## Erythritol

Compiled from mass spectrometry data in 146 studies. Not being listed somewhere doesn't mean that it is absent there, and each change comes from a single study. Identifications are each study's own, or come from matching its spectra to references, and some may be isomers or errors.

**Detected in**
- blood plasma (Homo sapiens) [23 studies]
- blood serum (Mus musculus) [9 studies]
- blood serum (Homo sapiens) [6 studies]
- liver (Mus musculus) [6 studies]
- blood plasma (Mus musculus) [6 studies]
- urine (Homo sapiens) [5 studies]
- cerebrospinal fluid (Homo sapiens) [3 studies]
- liver (Homo sapiens) [3 studies]
- kidney (Mus musculus) [3 studies]
- cultured cells (Escherichia coli) [2 studies]
- embryo (Hordeum vulgare) [2 studies]
- leaf (Lactuca sativa) [2 studies]
- brain (Mus musculus) [2 studies]
- lung (Mus musculus) [2 studies]
- cecal contents (Mus musculus) [2 studies]
- shoot (Arabidopsis thaliana) [1 study]
- whole plant (Arabidopsis thaliana) [1 study]
- seedling shoots (Arabidopsis thaliana) [1 study]
- inflorescence (Arabidopsis thaliana) [1 study]
- leaf (Arabidopsis thaliana) [1 study]
- root (Arabidopsis thaliana) [1 study]
- cultured cells (Auxenochlorella protothecoides) [1 study]
- cultured cells (Beauveria bassiana) [1 study]
- blood serum (Bos indicus) [1 study]
- blood plasma (Bos taurus) [1 study]
- uterine fluid (Bos taurus) [1 study]
- duodenum (Canis lupus familiaris) [1 study]
- ileum (Canis lupus familiaris) [1 study]
- colon (Canis lupus familiaris) [1 study]
- rectum (Canis lupus familiaris) [1 study]
- blood serum (Canis lupus familiaris) [1 study]
- MDCK cells (Canis lupus familiaris) [1 study]
- whole larvae (Centroptilum triangulifer) [1 study]
- root (Cynodon transvaalensis with Belonolaimus longicaudatus) [1 study]
- larva (Danio rerio) [1 study]
- brain (Danio rerio) [1 study]
- eye (Danio rerio) [1 study]
- fin (Danio rerio) [1 study]
- heart (Danio rerio) [1 study]
- intestine (Danio rerio) [1 study]
- liver (Danio rerio) [1 study]
- muscle (Danio rerio) [1 study]
- blood serum (Danio rerio) [1 study]
- edible part (Daucus carota) [1 study]
- whole body (Drosophila melanogaster) [1 study]
- head (Drosophila melanogaster) [1 study]
- larva (Duponchelia fovealis) [1 study]
- larva (Duponchelia fovealis with Beauveria bassiana) [1 study]
- colonized wood (Exidia glandulosa with Fagus sylvatica) [1 study]
- feces (Felis catus) [1 study]
- MDA-MB-468 cells (Homo sapiens) [1 study]
- scalp (Homo sapiens) [1 study]
- melanoma cells (Homo sapiens) [1 study]
- pluripotent stem cells (Homo sapiens) [1 study]
- induced neurons (Homo sapiens) [1 study]
- PC-3 cells (Homo sapiens) [1 study]
- K562 cells (Homo sapiens) [1 study]
- breast milk (Homo sapiens) [1 study]
- blood serum (Homo sapiens with Plasmodium falciparum) [1 study]
- feces (Homo sapiens with microbial community) [1 study]
- saliva (Homo sapiens) [1 study]
- HOG cells (Homo sapiens) [1 study]
- fallopian tube epithelial cells (Homo sapiens) [1 study]
- ovarian cancer cells (Homo sapiens) [1 study]
- feces (Homo sapiens) [1 study]
- cerebellum (Homo sapiens) [1 study]
- inferior temporal gyrus (Homo sapiens) [1 study]
- red blood cells (Homo sapiens) [1 study]
- HEK293 cells (Homo sapiens) [1 study]
- HEK293T cells (Homo sapiens) [1 study]
- clear cell renal cell carcinoma (Homo sapiens) [1 study]
- kidney (Homo sapiens) [1 study]
- edible part (Lactuca sativa) [1 study]
- seed (Lens culinaris) [1 study]
- edible part (Malus domestica) [1 study]
- pupa (Megachile rotundata) [1 study]
- blood plasma (Mirounga angustirostris) [1 study]
- bone marrow (Mus musculus) [1 study]
- hindbrain (Mus musculus) [1 study]
- glioblastoma neurospheres (Mus musculus) [1 study]
- cecal contents (Mus musculus with Clostridioides difficile) [1 study]
- blood (Mus musculus) [1 study]
- feces (Mus musculus) [1 study]
- bone marrow-derived macrophages (Mus musculus) [1 study]
- CD8+ T cells (Mus musculus) [1 study]
- cecal contents (Mus musculus with Clostridium sporogenes) [1 study]
- feces (Mus musculus with Clostridium sporogenes) [1 study]
- urine (Mus musculus) [1 study]
- skeletal muscle (Mus musculus) [1 study]
- blood plasma (Mus musculus with Plasmodium chabaudi) [1 study]
- cecum (Mus musculus with Escherichia coli) [1 study]
- cecum (Mus musculus) [1 study]
- cerebrospinal fluid (Mus musculus) [1 study]
- Fh1fl/fl cells (Mus musculus) [1 study]
- Fh1-/- cells (Mus musculus) [1 study]
- mesenchymal stem cells (Mus musculus) [1 study]
- cultured kidney cells (Mus musculus) [1 study]
- heart (Mus musculus) [1 study]
- colon mucosa (Mus musculus) [1 study]
- Pfa1 cells (Mus musculus) [1 study]
- lung tumor-derived cell lines (Mus musculus) [1 study]
- small cell lung cancer cells (Mus musculus) [1 study]
- leaf (Nicotiana tabacum) [1 study]
- leaf (Nicotiana tabacum with Cucumber mosaic virus) [1 study]
- edible part (Olea europaea) [1 study]
- caryopsis (Oryza sativa) [1 study]
- whole plant (Oryza sativa) [1 study]
- leaf (Panicum maximum) [1 study]
- edible part (Phaseolus vulgaris) [1 study]
- fruit (Phoenix dactylifera) [1 study]
- leaf (Populus tremula x Populus tremuloides) [1 study]
- edible part (Pyrus communis) [1 study]
- heart (Rattus norvegicus) [1 study]
- liver (Rattus norvegicus) [1 study]
- blood serum (Rattus norvegicus) [1 study]
- hippocampus (Rattus norvegicus) [1 study]
- right ventricle (Rattus norvegicus) [1 study]
- esophageal epithelium (Rattus norvegicus) [1 study]
- urine (Rattus norvegicus) [1 study]
- blood plasma (Rattus norvegicus) [1 study]
- edible part (Solanum lycopersicum) [1 study]
- edible part (Spinacia oleracea) [1 study]
- feces (Sus scrofa) [1 study]
- feces (Sus scrofa with Escherichia coli) [1 study]
- cultured cells (Toxoplasma gondii) [1 study]
- flag leaf (Triticum aestivum) [1 study]
- seed (Vigna unguiculata) [1 study]
- wine (Vitis vinifera) [1 study]
- edible part (Zea mays) [1 study]
- kernel (Zea mays) [1 study]
- stromatolite mat (microbial community) [1 study]
- feces (microbial community with Canis lupus familiaris) [1 study]
- feces (microbial community with Homo sapiens) [1 study]

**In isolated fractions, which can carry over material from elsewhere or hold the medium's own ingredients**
- cultured cells, culture medium (Escherichia coli) [1 study]
- BeWo cells, culture medium (Homo sapiens) [1 study]
- mesenchymal stem cells, cytosol (Mus musculus) [1 study]
- mesenchymal stem cells, mitochondria (Mus musculus) [1 study]
- brain, tissue homogenate supernatant (Mus musculus with Staphylococcus aureus) [1 study]
- galea, tissue homogenate supernatant (Mus musculus with Staphylococcus aureus) [1 study]
- periprosthetic tissue, tissue homogenate supernatant (Mus musculus with Staphylococcus aureus) [1 study]

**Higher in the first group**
- blood plasma of fasting northern elephant seals | 60 min vs 0 min of insulin infusion, late fasting | 2.4x (n=4)
- blood plasma of non-obese diabetic (NOD) mice | type 1 diabetes (hyperglycemic) vs non-diabetic | 1.5x (n=30)
- plasma from adult humans | septic shock vs ambulatory controls | 2.3x (n=19)
- plasma from adult humans | cardiogenic shock vs ambulatory controls | 1.8x (n=19)
- mature seeds (caryopses) of rice | cultivar Kasalath (indica) vs cultivar Nipponbare (japonica) | 5.9x (n=4)
- feces of healthy adult domestic shorthair research cats | clindamycin with synbiotic (end of 21-day treatment) vs baseline | 3.8x (n=7)
- liver of adult male C57BL/6 mice | high-fat diet vs chow diet | 9.4x (n=4)
- culture medium of Pfa1 mouse embryonic fibroblast cells | tamoxifen-induced GPX4 knockout (48 h) vs untreated | 2.3x (n=5)
- culture medium of Pfa1 mouse embryonic fibroblast cells | tamoxifen-induced GPX4 knockout (72 h) vs untreated | 3x (n=5)
- unstimulated whole saliva of adult humans | type 2 diabetes vs healthy controls | 7.6x (n=30)
- seeds of cowpea (Vigna unguiculata) | germinated 24 h (30 °C, 6 h light, 110% water) vs soaked 5 h | 2x (n=3)
- seeds of cowpea (Vigna unguiculata) | 35 °C vs 25 °C germination, both dark and 80% water | 1.6x (n=3)
- cooked pectoralis profundus muscle of Black Angus cattle | pasture-finished vs grain-finished | 1.5x (n=17)

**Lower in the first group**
- serum of adult male C57BL/6J mice | ozone vs air exposure, both on normal drinking water | 1.6x (n=8)
- CD8+ T cells purified from mouse spleen and stimulated with anti-CD3 for 72 h | Sirt2 knockout vs wild type | 1.7x (n=4)
- cecal content of cefoperazone-treated adult C57BL/6 mice | 30 h after C. difficile challenge vs before challenge | 3.5x (n=7)
- stool of people with primary Clostridioides difficile infection | week 4 vs week 1 after diagnosis | 5x (n=36)
- leaves of in vitro cultured hybrid aspen T89 shoots | 2.0% PEG6000 vs no PEG6000 in AtGolS2 line 5 | 1.7x (n=5)
- human MDA-MB-231 breast cancer cells | p38 gamma knockdown vs scrambled control | 2.2x (n=10)
- bone marrow mesenchymal stem cells from mouse, commercially obtained, cultured | hypoxia vs normoxia | 2.5x (n=4)
- periprosthetic tissue homogenate supernatant from C57BL/6J mice with S. aureus prosthetic joint infection | day 14 vs day 3 post-infection | 1.7x (n=5)
- culture medium of Pfa1 mouse embryonic fibroblast cells | tamoxifen plus ferrostatin-1 vs tamoxifen alone (72 h) | 3.2x (n=5)
- whole pupae of the alfalfa leafcutting bee Megachile rotundata | melanized pupae vs red-eye pupae | 1.7x (n=20)
- seeds of cowpea (Vigna unguiculata) | soaked 5 h vs control (unsoaked) seeds | 1.5x (n=3)
- uterine fluid of Holstein dairy cows | cows with metritis vs matched cows without metritis, on the day of metritis diagnosis | 5.3x (n=52)